## Arabidopsis thaliana At1g14345 NAD(P)-linked oxidoreductase superfamily protein

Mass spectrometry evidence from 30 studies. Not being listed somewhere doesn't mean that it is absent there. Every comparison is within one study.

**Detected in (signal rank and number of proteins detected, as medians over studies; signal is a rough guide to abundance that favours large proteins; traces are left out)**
  rosette  no. 730 of 4600 (2 studies, 700 to 770)
  whole plant  no. 1000 of 5600 (4 studies, 420 to 4100)
  shoot  no. 830 of 3400 (4 studies, 280 to 1300)
  seedling  no. 1200 of 4300 (11 studies, middle half 890 to 2300)
  seedling (Arabidopsis thaliana with Actinacidiphila cocklensis)  no. 1000 of 2400 (1 study)
  seedling (Arabidopsis thaliana with Actinacidiphila bryophytorum)  no. 1100 of 2400 (1 study)
  leaf  no. 1100 of 2300 (4 studies, 350 to 1600)

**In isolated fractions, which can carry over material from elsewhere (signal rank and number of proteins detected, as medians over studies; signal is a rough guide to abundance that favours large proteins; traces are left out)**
  shoot, thylakoids  no. 110 of 2600 (1 study)
  leaf, thylakoid membranes  no. 190 of 1100 (3 studies, 160 to 270)

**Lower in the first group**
  leaves of 28-day-old Arabidopsis thaliana plants; pNHP1 line vs wild type: 1.9x (n=3)
  leaves of 28-day-old Arabidopsis thaliana plants; pNHP2 line vs wild type: 1.9x (n=3)
  seedlings of Arabidopsis thaliana Col-0; gun1-101 clpc1 double mutant (20 days) vs wild type (11 days): 1.7x (n=3)
  seedlings of Arabidopsis thaliana bes1-D mutant; 150 mM NaCl for 2 days vs untreated, in bes1-D: 5.2x (n=3)
  whole Arabidopsis thaliana plants; var1-1 mutant vs wild type, under cold stress at 12 °C: 6.5x (n=3)
  Arabidopsis thaliana Col-0 plants; nitrogen starvation vs control with nitrogen: 2.4x (n=4)
  Arabidopsis thaliana plants; carbon starvation vs control with carbon, in atg5 knockout: quantified only in atg5 control (n=4)

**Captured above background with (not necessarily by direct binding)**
  GFP-trap pull-downs from rosette leaves of Arabidopsis thaliana 6 h after Pf0-1 avrRps4 infiltration; YFP-PAD4 pull-down vs YFP alone: quantified only in PAD4 WT (n=4)
  anti-GFP pull-downs from three-week-old Arabidopsis thaliana plants; SWP73B-YFP pull-down vs YFP-only control: 2.5x (n=6)